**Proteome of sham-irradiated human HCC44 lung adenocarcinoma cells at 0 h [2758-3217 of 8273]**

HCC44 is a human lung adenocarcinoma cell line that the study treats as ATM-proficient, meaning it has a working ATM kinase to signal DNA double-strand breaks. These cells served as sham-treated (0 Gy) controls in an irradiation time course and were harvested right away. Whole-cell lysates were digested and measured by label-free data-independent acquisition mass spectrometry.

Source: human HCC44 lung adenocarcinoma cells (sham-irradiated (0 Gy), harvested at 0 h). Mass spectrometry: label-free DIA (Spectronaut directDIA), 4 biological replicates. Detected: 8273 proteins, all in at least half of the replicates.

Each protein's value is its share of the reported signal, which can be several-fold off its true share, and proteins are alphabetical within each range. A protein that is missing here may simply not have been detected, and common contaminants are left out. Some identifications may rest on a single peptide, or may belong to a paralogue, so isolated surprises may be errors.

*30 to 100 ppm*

| symbol | protein |
| --- | --- |
| ABCB10 | ATP-binding cassette sub-family B member 10, mitochondrial |
| ABCF1 | ATP-binding cassette sub-family F member 1 |
| ACSL5 | Long-chain-fatty-acid--CoA ligase 5 |
| ADAM17 | Disintegrin and metalloproteinase domain-containing protein 17 |
| AIP | AH receptor-interacting protein |
| ALG10 | Dol-P-Glc:Glc(2)Man(9)GlcNAc(2)-PP-Dol alpha-1,2-glucosyltransferase |
| ANKFY1 | Rabankyrin-5 |
| APEH | Acylamino-acid-releasing enzyme |
| APH1A | Gamma-secretase subunit APH-1A |
| APTX | Aprataxin |
| ARF5 | ADP-ribosylation factor 5 |
| ARFGAP2 | ADP-ribosylation factor GTPase-activating protein 2 |
| ARHGDIA | Rho GDP-dissociation inhibitor 1 |
| ARID1A | AT-rich interactive domain-containing protein 1A |
| ARL2 | ADP-ribosylation factor-like protein 2 |
| ARMCX3 | Armadillo repeat-containing X-linked protein 3 |
| ARPP19 | cAMP-regulated phosphoprotein 19 |
| ATF6B | Cyclic AMP-dependent transcription factor ATF-6 beta |
| ATF7IP | Activating transcription factor 7-interacting protein 1 |
| ATM | Serine-protein kinase ATM |
| ATP11C | Phospholipid-transporting ATPase IG |
| ATP13A3 | Polyamine-transporting ATPase 13A3 |
| ATP6V0A2 | V-type proton ATPase 116 kDa subunit a 2 |
| ATP6V0C | V-type proton ATPase 16 kDa proteolipid subunit c |
| ATP6V1D | V-type proton ATPase subunit D |
| ATP6V1H | V-type proton ATPase subunit H |
| ATRAID | All-trans retinoic acid-induced differentiation factor |
| B3GALT6 | Beta-1,3-galactosyltransferase 6 |
| B4GALNT1 | Beta-1,4 N-acetylgalactosaminyltransferase 1 |
| BAIAP2L1 | BAR/IMD domain-containing adapter protein 2-like 1 |
| BCAR1 | Breast cancer anti-estrogen resistance protein 1 |
| BCL2L1 | Bcl-2-like protein 1 |
| BPNT1 | 3'(2'),5'-bisphosphate nucleotidase 1 |
| BRIX1 | Ribosome biogenesis protein BRX1 homolog |
| C8orf82 | UPF0598 protein C8orf82 |
| CAMK2D | Calcium/calmodulin-dependent protein kinase type II subunit delta |
| CARS1 | Cysteine--tRNA ligase, cytoplasmic |
| CASK | Peripheral plasma membrane protein CASK |
| CCN2 | CCN family member 2 |
| CCNH | Cyclin-H |
| CD82 | CD82 antigen |
| CDC20 | Cell division cycle protein 20 homolog |
| CEBPZOS | Protein CEBPZOS |
| CEP170 | Centrosomal protein of 170 kDa |
| CFAP20 | Cilia- and flagella-associated protein 20 |
| CHCHD4 | Mitochondrial intermembrane space import and assembly protein 40 |
| CHEK1 | Serine/threonine-protein kinase Chk1 |
| CHID1 | Chitinase domain-containing protein 1 |
| CLDN1 | Claudin-1 |
| CLEC3B | Tetranectin |
| CLTB | Clathrin light chain B |
| CNN1 | Calponin-1 |
| CNOT11 | CCR4-NOT transcription complex subunit 11 |
| COL4A3 | Collagen alpha-3(IV) chain |
| COMMD2 | COMM domain-containing protein 2 |
| COMMD3-BMI1 | COMMD3-BMI1 readthrough |
| COMTD1 | Catechol O-methyltransferase domain-containing protein 1 |
| COPG2 | Coatomer subunit gamma-2 |
| COPS2 | COP9 signalosome complex subunit 2 |
| COPS4 | COP9 signalosome complex subunit 4 |
| COPS6 | COP9 signalosome complex subunit 6 |
| COPS7A | COP9 signalosome complex subunit 7a |
| CPNE1 | Copine-1 |
| CPNE2 | Copine-2 |
| CRKL | Crk-like protein |
| CROCC | Rootletin |
| CSNK1G1 | Casein kinase I isoform gamma-1 |
| CSTF2T | Cleavage stimulation factor subunit 2 tau variant |
| CTHRC1 | Collagen triple helix repeat-containing protein 1 |
| CUX1 | Homeobox protein cut-like 1 |
| CYBC1 | Cytochrome b-245 chaperone 1 |
| DAPK3 | Death-associated protein kinase 3 |
| DDX27 | Probable ATP-dependent RNA helicase DDX27 |
| DDX28 | Probable ATP-dependent RNA helicase DDX28 |
| DDX50 | ATP-dependent RNA helicase DDX50 |
| DEGS1 | Sphingolipid delta(4)-desaturase DES1 |
| DENND5B | DENN domain-containing protein 5B |
| DES | Desmin |
| DHX57 | Putative ATP-dependent RNA helicase DHX57 |
| DIDO1 | Death-inducer obliterator 1 |
| DNAH10 | Dynein axonemal heavy chain 10 |
| DNAJC5 | DnaJ homolog subfamily C member 5 |
| DOLPP1 | Dolichyldiphosphatase 1 |
| DPAGT1 | UDP-N-acetylglucosamine--dolichyl-phosphate N-acetylglucosaminephosphotransferase |
| DPP7 | Dipeptidyl peptidase 2 |
| DUSP3 | Dual specificity protein phosphatase 3 |
| EDEM3 | ER degradation-enhancing alpha-mannosidase-like protein 3 |
| EDIL3 | EGF-like repeat and discoidin I-like domain-containing protein 3 |
| EIF3M | Eukaryotic translation initiation factor 3 subunit M |
| EIF4A2 | Eukaryotic initiation factor 4A-II |
| EIF4G3 | Eukaryotic translation initiation factor 4 gamma 3 |
| EMP3 | Epithelial membrane protein 3 |
| EPN2 | Epsin-2 |
| ERH | Enhancer of rudimentary homolog |
| EXOC5 | Exocyst complex component 5 |
| EXOC8 | Exocyst complex component 8 |
| FAM177A1 | Protein FAM177A1 |
| FAM3A | Protein FAM3A |
| FARP1 | FERM, ARHGEF and pleckstrin domain-containing protein 1 |
| FARS2 | Phenylalanine--tRNA ligase, mitochondrial |
| FBXL18 | F-box/LRR-repeat protein 18 |
| FDFT1 | Squalene synthase |
| FKBP11 | Peptidyl-prolyl cis-trans isomerase FKBP11 |
| FKRP | Ribitol 5-phosphate transferase FKRP |
| FOXK2 | Forkhead box protein K2 |
| FTSJ3 | pre-rRNA 2'-O-ribose RNA methyltransferase FTSJ3 |
| FZD2 | Frizzled-2 |
| GAR1 | H/ACA ribonucleoprotein complex subunit 1 |
| GCDH | Glutaryl-CoA dehydrogenase, mitochondrial |
| GEMIN4 | Gem-associated protein 4 |
| GMFB | Glia maturation factor beta |
| GOLM2 | Protein GOLM2 |
| GPATCH4 | G patch domain-containing protein 4 |
| GPS2 | G protein pathway suppressor 2 |
| GSK3A | Glycogen synthase kinase-3 alpha |
| GTF2F2 | General transcription factor IIF subunit 2 |
| GUSB | Beta-glucuronidase |
| H1-0 | Histone H1.0 |
| HGFAC | Hepatocyte growth factor activator serine protease |
| HOXC10 | Homeobox protein Hox-C10 |
| ICMT | Protein-S-isoprenylcysteine O-methyltransferase |
| IMUP | Immortalization up-regulated protein |
| INF2 | Inverted formin-2 |
| INTS13 | Integrator complex subunit 13 |
| INTS3 | Integrator complex subunit 3 |
| INTS5 | Integrator complex subunit 5 |
| INTS8 | Integrator complex subunit 8 |
| ISCA1 | Iron-sulfur cluster assembly 1 homolog, mitochondrial |
| ITCH | E3 ubiquitin-protein ligase Itchy homolog |
| KCTD15 | BTB/POZ domain-containing protein KCTD15 |
| KDM2A | Lysine-specific demethylase 2A |
| KIF23 | Kinesin-like protein |
| KLF16 | Krueppel-like factor 16 |
| KPNA3 | Importin subunit alpha-4 |
| LAMB3 | Laminin subunit beta-3 |
| LANCL1 | Glutathione S-transferase LANCL1 |
| LENG1 | Leukocyte receptor cluster member 1 |
| LETMD1 | LETM1 domain-containing protein 1 |
| LIFR | Leukemia inhibitory factor receptor |
| LIMS1 | LIM and senescent cell antigen-like-containing domain protein 1 |
| LLPH | Protein LLP homolog |
| LPIN2 | Phosphatidate phosphatase LPIN2 |
| LTBR | Tumor necrosis factor receptor superfamily member 3 |
| MAP1S | Microtubule-associated protein 1S |
| MAP2K3 | Dual specificity mitogen-activated protein kinase kinase 3 |
| MAP7D1 | MAP7 domain-containing protein 1 |
| MAP7D3 | MAP7 domain-containing protein 3 |
| MAPRE3 | Microtubule-associated protein RP/EB family member 3 |
| MBD3 | Methyl-CpG-binding domain protein 3 |
| MCUR1 | Mitochondrial calcium uniporter regulator 1 |
| MEAK7 | MTOR-associated protein MEAK7 |
| MECR | Enoyl-[acyl-carrier-protein] reductase, mitochondrial |
| MED14 | Mediator of RNA polymerase II transcription subunit 14 |
| MED23 | Mediator of RNA polymerase II transcription subunit 23 |
| MED27 | Mediator of RNA polymerase II transcription subunit 27 |
| MED4 | Mediator of RNA polymerase II transcription subunit 4 |
| MEMO1 | Protein MEMO1 |
| MGAT5 | Alpha-1,6-mannosylglycoprotein 6-beta-N-acetylglucosaminyltransferase A |
| MICU1 | Calcium uptake protein 1, mitochondrial |
| MINPP1 | Multiple inositol polyphosphate phosphatase 1 |
| MIX23 | Protein MIX23 |
| MMGT1 | ER membrane protein complex subunit 5 |
| MORF4L1 | Mortality factor 4-like protein 1 |
| MOV10 | Helicase MOV-10 |
| MPG | DNA-3-methyladenine glycosylase |
| MRPL30 | Large ribosomal subunit protein uL30m |
| MRPL32 | Large ribosomal subunit protein bL32m |
| MRPL33 | Large ribosomal subunit protein bL33m |
| MRPL51 | Large ribosomal subunit protein mL51 |
| MRPS21 | Small ribosomal subunit protein bS21m |
| MSMO1 | Methylsterol monooxygenase 1 |
| MTA3 | Metastasis-associated protein MTA3 |
| MYG1 | MYG1 exonuclease |
| NAA35 | N-alpha-acetyltransferase 35, NatC auxiliary subunit |
| NCBP2AS2 | Protein NCBP2AS2 |
| NCK1 | SH2/SH3 adapter protein NCK1 |
| NDC80 | Kinetochore protein NDC80 homolog |
| NDUFAF1 | Complex I intermediate-associated protein 30, mitochondrial |
| NF1 | Neurofibromin |
| NFIC | Nuclear factor 1 C-type |
| NFYC | Nuclear transcription factor Y subunit gamma |
| NME4 | Nucleoside diphosphate kinase, mitochondrial |
| NME6 | Nucleoside diphosphate kinase 6 |
| NOP14 | Nucleolar protein 14 |
| NOP16 | Nucleolar protein 16 |
| NRDC | Nardilysin |
| NSD1 | Histone-lysine N-methyltransferase, H3 lysine-36 specific |
| NSD2 | Histone-lysine N-methyltransferase NSD2 |
| NT5C3A | Cytosolic 5'-nucleotidase 3A |
| NUP133 | Nuclear pore complex protein Nup133 |
| NUP85 | Nuclear pore complex protein Nup85 |
| OCLN | Occludin |
| OGFOD3 | 2-oxoglutarate and iron-dependent oxygenase domain-containing protein 3 |
| OSTF1 | Osteoclast-stimulating factor 1 |
| PACC1 | Proton-activated chloride channel |
| PAPSS2 | Bifunctional 3'-phosphoadenosine 5'-phosphosulfate synthase 2 |
| PARL | Presenilin-associated rhomboid-like protein, mitochondrial |
| PAX1 | Paired box protein Pax-1 |
| PCCB | Propionyl-CoA carboxylase beta chain, mitochondrial |
| PCF11 | Pre-mRNA cleavage complex 2 protein Pcf11 |
| PDZD8 | PDZ domain-containing protein 8 |
| PELP1 | Proline-, glutamic acid- and leucine-rich protein 1 |
| PEX11B | Peroxisomal membrane protein 11B |
| PGLS | 6-phosphogluconolactonase |
| PIK3R4 | Phosphoinositide 3-kinase regulatory subunit 4 |
| PIN1 | Peptidyl-prolyl cis-trans isomerase NIMA-interacting 1 |
| PISD | Phosphatidylserine decarboxylase proenzyme, mitochondrial |
| PITPNA | Phosphatidylinositol transfer protein alpha isoform |
| PKP3 | Plakophilin-3 |
| PKP4 | Plakophilin-4 |
| PLD1 | Phospholipase D1 |
| PLRG1 | Pleiotropic regulator 1 |
| POGLUT3 | Protein O-glucosyltransferase 3 |
| PPID | Peptidyl-prolyl cis-trans isomerase D |
| PPP1R7 | Protein phosphatase 1 regulatory subunit 7 |
| PPP2R5C | Serine/threonine-protein phosphatase 2A 56 kDa regulatory subunit gamma isoform |
| PRKRA | Interferon-inducible double-stranded RNA-dependent protein kinase activator A |
| PRP4K | Serine/threonine-protein kinase PRP4 homolog |
| PRRC1 | Protein PRRC1 |
| PRXL2A | Peroxiredoxin-like 2A |
| PSEN1 | Presenilin-1 |
| PTGR3 | Prostaglandin reductase 3 |
| PTPA | Serine/threonine-protein phosphatase 2A activator |
| PTPRG | Receptor-type tyrosine-protein phosphatase gamma |
| PURB | Transcriptional regulator protein Pur-beta |
| PYM1 | Partner of Y14 and mago |
| QSOX1 | Sulfhydryl oxidase 1 |
| QSOX2 | Sulfhydryl oxidase 2 |
| RAB11FIP5 | RAB11 family interacting protein 5 |
| RAB33B | Ras-related protein Rab-33B |
| RAB35 | Ras-related protein Rab-35 |
| RAB4A | Ras-related protein Rab-4A |
| RAB5A | Ras-related protein Rab-5A |
| RAMAC | RNA guanine-N7 methyltransferase activating subunit |
| RBM10 | RNA-binding protein 10 |
| RBM33 | RNA-binding protein 33 |
| RBMS1 | RNA-binding motif, single-stranded-interacting protein 1 |
| RBPJ | Recombining binding protein suppressor of hairless |
| REEP3 | Receptor expression-enhancing protein 3 |
| RNASET2 | Ribonuclease T2 |
| RNF214 | RING finger protein 214 |
| RNGTT | mRNA-capping enzyme |
| RNH1 | Ribonuclease inhibitor |
| RPRD1A | Regulation of nuclear pre-mRNA domain-containing protein 1A |
| RPS6KA3 | Ribosomal protein S6 kinase alpha-3 |
| RPS6KA4 | Ribosomal protein S6 kinase alpha-4 |
| SDHC | Succinate dehydrogenase cytochrome b560 subunit, mitochondrial |
| SEC61G | Protein transport protein Sec61 subunit gamma |
| SEPTIN6 | Septin-6 |
| SFT2D2 | Vesicle transport protein SFT2B |
| SFXN4 | Sideroflexin-4 |
| SHISA2 | Protein shisa-2 homolog |
| SKIC2 | SKI2 subunit of superkiller complex |
| SLC12A4 | Solute carrier family 12 member 4 |
| SLC16A7 | Monocarboxylate transporter 2 |
| SLC20A1 | Sodium-dependent phosphate transporter 1 |
| SLC25A46 | Mitochondrial outer membrane protein SLC25A46 |
| SLC2A6 | Solute carrier family 2, facilitated glucose transporter member 6 |
| SLC37A3 | Sugar phosphate exchanger 3 |
| SLC39A7 | Zinc transporter SLC39A7 |
| SLC52A2 | Solute carrier family 52, riboflavin transporter, member 2 |
| SLC6A8 | Sodium- and chloride-dependent creatine transporter 1 |
| SLCO1C1 | Solute carrier organic anion transporter family member 1C1 |
| SLMAP | Sarcolemma associated protein |
| SMARCA1 | SWI/SNF-related matrix-associated actin-dependent regulator of chromatin subfamily A member 1 |
| SMARCC2 | SWI/SNF complex subunit SMARCC2 |
| SMARCE1 | SWI/SNF-related matrix-associated actin-dependent regulator of chromatin subfamily E member 1 |
| SMIM13 | Small integral membrane protein 13 |
| SMS | Spermine synthase |
| SMU1 | WD40 repeat-containing protein SMU1 |
| SNX12 | Sorting nexin-12 |
| SNX2 | Sorting nexin-2 |
| SPG7 | Mitochondrial inner membrane m-AAA protease component paraplegin |
| SPRYD7 | SPRY domain-containing protein 7 |
| SPTLC3 | Serine palmitoyltransferase 3 |
| SQSTM1 | Sequestosome-1 |
| SREK1 | Splicing regulatory glutamine/lysine-rich protein 1 |
| ST7 | Suppressor of tumorigenicity 7 protein |
| STAT3 | Signal transducer and activator of transcription 3 |
| STAU2 | Double-stranded RNA-binding protein Staufen homolog 2 |
| STK11IP | Serine/threonine-protein kinase 11-interacting protein |
| STX16 | Syntaxin-16 |
| STX17 | Syntaxin-17 |
| STX18 | Syntaxin-18 |
| STXBP2 | Syntaxin-binding protein 2 |
| SUGP1 | SURP and G-patch domain-containing protein 1 |
| SUMF1 | Formylglycine-generating enzyme |
| SUMO3 | Small ubiquitin-related modifier 3 |
| SUPT5H | Transcription elongation factor SPT5 |
| SURF1 | Surfeit locus protein 1 |
| TACSTD2 | Tumor-associated calcium signal transducer 2 |
| TAF9 | Transcription initiation factor TFIID subunit 9 |
| TAGLN | Transgelin |
| TATDN1 | Deoxyribonuclease TATDN1 |
| TBC1D20 | TBC1 domain family member 20 |
| TEFM | Transcription elongation factor, mitochondrial |
| TEX10 | Testis-expressed protein 10 |
| THBS4 | Thrombospondin-4 |
| THG1L | Probable tRNA(His) guanylyltransferase |
| THNSL1 | Threonine synthase-like 1 |
| THOC6 | THO complex subunit 6 |
| TIMM23 | Mitochondrial import inner membrane translocase subunit Tim23 |
| TMEM106B | Transmembrane protein 106B |
| TMEM209 | Transmembrane protein 209 |
| TMEM30A | Cell cycle control protein 50A |
| TMEM9 | Proton-transporting V-type ATPase complex assembly regulator TMEM9 |
| TOE1 | Target of EGR1 protein 1 |
| TOMM22 | Mitochondrial import receptor subunit TOM22 homolog |
| TOPBP1 | DNA topoisomerase 2-binding protein 1 |
| TRAPPC8 | Trafficking protein particle complex subunit 8 |
| TRIM11 | E3 ubiquitin-protein ligase TRIM11 |
| TRIP12 | E3 ubiquitin-protein ligase |
| TRMT112 | Multifunctional methyltransferase subunit TRM112-like protein |
| TRUB1 | Pseudouridylate synthase TRUB1 |
| TRUB2 | Pseudouridylate synthase TRUB2, mitochondrial |
| TTLL12 | Tubulin--tyrosine ligase-like protein 12 |
| TXNDC15 | Thioredoxin domain-containing protein 15 |
| U2SURP | U2 snRNP-associated SURP motif-containing protein |
| UACA | Uveal autoantigen with coiled-coil domains and ankyrin repeats |
| UBE2J1 | Ubiquitin-conjugating enzyme E2 J1 |
| UCK2 | Uridine-cytidine kinase 2 |
| UQCC1 | Ubiquinol-cytochrome c reductase complex assembly factor 1 |
| USP5 | Ubiquitin carboxyl-terminal hydrolase 5 |
| USP8 | Ubiquitin carboxyl-terminal hydrolase 8 |
| UTP20 | Small subunit processome component 20 homolog |
| VPS33B | Vacuolar protein sorting-associated protein 33B |
| VPS4B | Vacuolar protein sorting-associated protein 4B |
| WAPL | Wings apart-like protein homolog |
| WDR45B | WD repeat domain phosphoinositide-interacting protein 3 |
| WDR48 | WD repeat-containing protein 48 |
| WDR77 | Methylosome protein WDR77 |
| WIPF2 | WAS/WASL-interacting protein family member 2 |
| XXYLT1 | Xyloside xylosyltransferase 1 |
| ZC3H7B | Zinc finger CCCH domain-containing protein 7B |
| ZDHHC13 | Palmitoyltransferase ZDHHC13 |
| ZDHHC6 | Palmitoyltransferase ZDHHC6 |
| ZHX2 | Zinc fingers and homeoboxes protein 2 |
| ZNF609 | Zinc finger protein 609 |

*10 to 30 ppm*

| gene | description |
| --- | --- |
| ABCB8 | Mitochondrial potassium channel ATP-binding subunit |
| ABCC3 | ATP-binding cassette sub-family C member 3 |
| ADPRM | Manganese-dependent ADP-ribose/CDP-alcohol diphosphatase |
| ANP32E | Acidic leucine-rich nuclear phosphoprotein 32 family member E |
| ARL6IP4 | ADP-ribosylation factor-like protein 6-interacting protein 4 |
| ASH2L | Set1/Ash2 histone methyltransferase complex subunit ASH2 |
| ATXN2 | Ataxin 2 |
| B4GALT1 | Beta-1,4-galactosyltransferase 1 |
| BCCIP | BRCA2 and CDKN1A-interacting protein |
| BICRA | BRD4-interacting chromatin-remodeling complex-associated protein |
| BMS1 | Ribosome biogenesis protein BMS1 homolog |
| CAB39L | Calcium-binding protein 39-like |
| CBFB | Core-binding factor subunit beta |
| CCDC93 | Coiled-coil domain-containing protein 93 |
| CDC42BPA | Serine/threonine-protein kinase MRCK alpha |
| CDC42EP4 | Cdc42 effector protein 4 |
| CDS2 | Phosphatidate cytidylyltransferase 2 |
| CGB3/CGB7/CGB2 | Choriogonadotropin subunit beta 3 |
| CLN6 | Ceroid-lipofuscinosis neuronal protein 6 |
| CMTM6 | CKLF-like MARVEL transmembrane domain-containing protein 6 |
| CNOT10 | CCR4-NOT transcription complex subunit 10 |
| CNOT9 | CCR4-NOT transcription complex subunit 9 |
| COA7 | Cytochrome c oxidase assembly factor 7 |
| COPS8 | COP9 signalosome complex subunit 8 |
| CSNK2A1 | Casein kinase II subunit alpha |
| CTR9 | RNA polymerase-associated protein CTR9 homolog |
| CXADR | Coxsackievirus and adenovirus receptor |
| DBR1 | Lariat debranching enzyme |
| DCPS | m7GpppX diphosphatase |
| DCTN3 | Dynactin subunit 3 |
| DHRS3 | Short-chain dehydrogenase/reductase 3 |
| DUSP12 | Dual specificity protein phosphatase 12 |
| DYRK1A | Dual specificity tyrosine-phosphorylation-regulated kinase 1A |
| EFR3A | Protein EFR3 homolog A |
| EHBP1 | EH domain-binding protein 1 |
| ELF1 | ETS-related transcription factor Elf-1 |
| FAM193A | Family with sequence similarity 193 member A |
| FZD7 | Frizzled-7 |
| GFPT1 | Glutamine--fructose-6-phosphate aminotransferase [isomerizing] 1 |
| GNAQ | Guanine nucleotide-binding protein G(q) subunit alpha |
| GNPAT | Dihydroxyacetone phosphate acyltransferase |
| GOSR2 | Golgi SNAP receptor complex member 2 |
| GPHN | Gephyrin |
| GTF2H2C | General transcription factor IIH subunit 2-like protein |
| H6PD | GDH/6PGL endoplasmic bifunctional protein |
| HEXIM1 | Protein HEXIM1 |
| HMGCL | Hydroxymethylglutaryl-CoA lyase, mitochondrial |
| IDI1 | Isopentenyl-diphosphate Delta-isomerase 1 |
| IGF1R | Insulin-like growth factor 1 receptor |
| INTS10 | Integrator complex subunit 10 |
| INTS12 | Integrator complex subunit 12 |
| KCTD5 | BTB/POZ domain-containing protein KCTD5 |
| KDELR3 | ER lumen protein-retaining receptor 3 |
| KDM3B | Lysine-specific demethylase 3B |
| LPP | Lipoma-preferred partner |
| MARS2 | Methionine--tRNA ligase, mitochondrial |
| MCL1 | Induced myeloid leukemia cell differentiation protein Mcl-1 |
| MED24 | Mediator of RNA polymerase II transcription subunit 24 |
| MERTK | Tyrosine-protein kinase Mer |
| METTL13 | eEF1A lysine and N-terminal methyltransferase |
| MICA | MHC class I polypeptide-related sequence A |
| MOSPD2 | Motile sperm domain-containing protein 2 |
| MRFAP1 | MORF4 family-associated protein 1 |
| MXRA7 | Matrix-remodeling-associated protein 7 |
| MYC | Myc proto-oncogene protein |
| NKRF | NFKB repressing factor |
| NRAP | Nebulin-related-anchoring protein |
| ORMDL2 | ORM1-like protein 2 |
| OSBP | Oxysterol-binding protein 1 |
| PAK4 | Serine/threonine-protein kinase PAK 4 |
| PHLDB2 | Pleckstrin homology-like domain family B member 2 |
| PMM2 | Phosphomannomutase 2 |
| PPFIA1 | Liprin-alpha-1 |
| PPP5C | Serine/threonine-protein phosphatase 5 |
| PRPS2 | Ribose-phosphate pyrophosphokinase 2 |
| PSIP1 | PC4 and SFRS1-interacting protein |
| PSMB5 | Proteasome subunit beta type-5 |
| PSMB9 | Proteasome subunit beta type-9 |
| PSMC5 | 26S proteasome regulatory subunit 8 |
| RBIS | Ribosomal biogenesis factor |
| RPA3 | Replication protein A 14 kDa subunit |
| RXRA | Retinoic acid receptor RXR-alpha |
| SAR1B | Small COPII coat GTPase SAR1B |
| SCFD2 | Sec1 family domain-containing protein 2 |
| SEC24B | Protein transport protein Sec24B |
| SEH1L | Nucleoporin SEH1 |
| SELENOI | Ethanolaminephosphotransferase 1 |
| SERPINB8 | Serpin B8 |
| SERPINF1 | Pigment epithelium-derived factor |
| SFT2D3 | Vesicle transport protein SFT2C |
| SHMT1 | Serine hydroxymethyltransferase, cytosolic |
| SLC35F2 | Solute carrier family 35 member F2 |
| SLFN11 | Schlafen family member 11 |
| SLK | STE20-like serine/threonine-protein kinase |
| SMAP2 | Stromal membrane-associated protein 2 |
| SMIM26 | Small integral membrane protein 26 |
| SMNDC1 | Survival of motor neuron-related-splicing factor 30 |
| SMPD2 | Sphingomyelin phosphodiesterase 2 |
| SNX9 | Sorting nexin |
| SPAG9 | C-Jun-amino-terminal kinase-interacting protein 4 |
| SRPK2 | SRSF protein kinase 2 |
| STIM2 | Stromal interaction molecule 2 |
| SYTL4 | Synaptotagmin-like protein 4 |
| TAOK1 | Serine/threonine-protein kinase TAO1 |
| TBC1D10B | TBC1 domain family member 10B |
| THBD | Thrombomodulin |
| THOC3 | THO complex subunit 3 |
| TMEM167B | Protein kish-B |
| TOP2A | DNA topoisomerase 2-alpha |
| TRA2A | Transformer-2 protein homolog alpha |
| TSPAN6 | Tetraspanin-6 |
| UBA6 | Ubiquitin-like modifier-activating enzyme 6 |
| UBE2Z | Ubiquitin-conjugating enzyme E2 Z |
| UPP1 | Uridine phosphorylase 1 |
| USP48 | Ubiquitin carboxyl-terminal hydrolase 48 |
| VAMP5 | Vesicle-associated membrane protein 5 |
| VPS33A | Vacuolar protein sorting-associated protein 33A |
| VPS39 | Vam6/Vps39-like protein |
| VPS51 | Vacuolar protein sorting-associated protein 51 homolog |
| WDR11 | WD repeat-containing protein 11 |
| WDR36 | WD repeat-containing protein 36 |
| WDR70 | WD repeat-containing protein 70 |